Title: PE O-16:0_22:6

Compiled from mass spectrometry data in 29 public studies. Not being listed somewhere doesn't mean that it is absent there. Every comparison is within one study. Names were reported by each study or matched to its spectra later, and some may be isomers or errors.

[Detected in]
  blood plasma (Mus musculus) [4 studies]
  blood plasma (Homo sapiens) [3 studies]
  liver (Mus musculus) [3 studies]
  skeletal muscle (Danio rerio) [1 study]
  tongue (Homo sapiens) [1 study]
  MCF-7 cells (Homo sapiens) [1 study]
  A549 cells (Homo sapiens) [1 study]
  iPSC-derived microglia (Homo sapiens) [1 study]
  MIA PaCa-2 cells (Homo sapiens) [1 study]
  HAP1 cells (Homo sapiens) [1 study]
  HEK293 cells (Homo sapiens) [1 study]
  HT-1080 cells (Homo sapiens) [1 study]
  microglia (Homo sapiens) [1 study]
  testis (Mus musculus) [1 study]
  heart (Mus musculus) [1 study]
  bone marrow-derived macrophages (Mus musculus) [1 study]
  heart ventricle (Mus musculus) [1 study]
  brain (Mus musculus) [1 study]
  microglia (Mus musculus) [1 study]
  cortex (Mus musculus) [1 study]
  spleen (Myotis lucifugus) [1 study]
  spleen (Myotis lucifugus with Pseudogymnoascus destructans) [1 study]
  white adipose tissue (Myotis lucifugus) [1 study]
  blood plasma (Rattus norvegicus) [1 study]

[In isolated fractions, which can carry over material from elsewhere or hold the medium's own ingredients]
  skeletal muscle, mitochondria (Homo sapiens) [1 study]
  kidney cortex, mitochondria (Rattus norvegicus) [1 study]

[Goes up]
  blood plasma of 26-week-old female mice | alkylglycerol diet vs standard chow, in dilated cardiomyopathy | 7.2x (n=7)
  blood plasma of 26-week-old female mice | alkylglycerol diet vs standard chow, in non-transgenic mice | 6.6x (n=11)
  blood plasma of 26-week-old male mice | alkylglycerol diet vs standard chow, in dilated cardiomyopathy | 3.8x (n=8)
  bone marrow-derived macrophages from male C57BL/6J mice | acetylated LDL preload vs untreated | 1.5x (n=4)
  bone marrow-derived macrophages from male C57BL/6J mice | TLR3 ligand (48 h) vs untreated | 1.9x (n=4)
  bone marrow-derived macrophages from male C57BL/6J mice | TLR7 ligand (48 h) vs untreated | 2.1x (n=4)
  bone marrow-derived macrophages from male C57BL/6J mice | TLR9 ligand (48 h) vs untreated | 1.7x (n=4)
  bone marrow-derived macrophages from male C57BL/6J mice | TLR3 ligand (48 h) vs no ligand, both preloaded with acetylated LDL | 1.6x (n=4)
  bone marrow-derived macrophages differentiated in culture from C57BL/6J mice | TLR7 ligand (48 h) vs untreated | 2x (n=4)
  bone marrow-derived macrophages from C57BL/6J mice | TLR4 ligand (48 h) vs untreated, wild type | 1.8x (n=4)
  bone marrow-derived macrophages from C57BL/6J mice | TLR2 ligand (48 h) vs untreated, TRIF knockout | 1.6x (n=4)
  bone marrow-derived macrophages from C57BL/6J mice | TLR3 ligand (48 h) vs untreated, TRIF knockout | 1.9x (n=4)
  bone marrow-derived macrophages from C57BL/6J mice | TLR2 ligand (48 h) vs untreated | 1.5x (n=4)
  bone marrow-derived macrophages from C57BL/6J mice | TLR3 ligand (48 h) vs untreated | 1.6x (n=4)
  bone marrow-derived macrophages from C57BL/6J mice | TLR4 ligand (48 h) vs untreated | 1.8x (n=4)
  bone marrow-derived macrophages from C57BL/6J mice | TLR7 ligand (48 h) vs untreated | 2.2x (n=4); this study has 2 more such comparisons
  bone marrow-derived macrophages from C57BL/6J mice, wild-type | interferon-beta vs untreated | 1.8x (n=4)
  bone marrow-derived macrophages from C57BL/6J mice, wild-type | interferon-gamma vs untreated | 1.9x (n=4)
  bone marrow-derived macrophages from C57BL/6J mice, wild-type | TLR3 ligand vs untreated | 1.9x (n=4)
  bone marrow-derived macrophages from C57BL/6J mice, wild-type | TLR4 ligand vs untreated | 1.8x (n=4)
  bone marrow-derived macrophages from C57BL/6J mice, wild-type | TLR4 ligand plus interferon-gamma vs untreated | 2.6x (n=4)
  ventricles of 26-week-old female mice | alkylglycerol diet vs standard chow, in dilated cardiomyopathy | 3.8x (n=7)
  ventricles of 26-week-old female mice | alkylglycerol diet vs standard chow, in non-transgenic mice | 4.9x (n=11)
  ventricles of 26-week-old male mice | alkylglycerol diet vs standard chow, in dilated cardiomyopathy | 4.3x (n=8)
  ventricles of 26-week-old male mice | alkylglycerol diet vs standard chow, in non-transgenic mice | 4.6x (n=7)

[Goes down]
  human A549 lung cancer cells with doxycycline-inducible NRF2 shRNA and rescue construct | doxycycline vs no doxycycline, full-length NRF2 construct | 1.7x (n=4)
  human A549 lung cancer cells with doxycycline-inducible NRF2 shRNA and rescue construct | full-length NRF2 vs luciferase construct, both with doxycycline | 1.7x (n=4)
  atria of approximately 20-week-old female FVB/N mice | dnPI3K transgene (homozygous) vs non-transgenic, females | 2.9x (n=10)
  atria of approximately 20-week-old female FVB/N mice | dnPI3K transgene (heterozygous) vs non-transgenic, females | 2.2x (n=10)
  atria of approximately 20-week-old male FVB/N mice | dnPI3K transgene (homozygous) vs non-transgenic, males | 2.9x (n=7)
  atria of approximately 20-week-old male FVB/N mice | dnPI3K transgene (heterozygous) vs non-transgenic, males | 2.4x (n=10)
  bone marrow-derived macrophages from male C57BL/6J mice | TLR4 ligand (48 h) vs no ligand, both preloaded with acetylated LDL | 1.7x (n=4)
  ventricles of approximately 20-week-old female FVB/N mice | dnPI3K transgene (homozygous) vs non-transgenic, females | 2.4x (n=11)
  ventricles of approximately 20-week-old female FVB/N mice | dnPI3K transgene (heterozygous) vs non-transgenic, females | 1.8x (n=10)
  ventricles of approximately 20-week-old male FVB/N mice | dnPI3K transgene (homozygous) vs non-transgenic, males | 2.3x (n=7)
  ventricles of approximately 20-week-old male FVB/N mice | dnPI3K transgene (heterozygous) vs non-transgenic, males | 1.8x (n=10)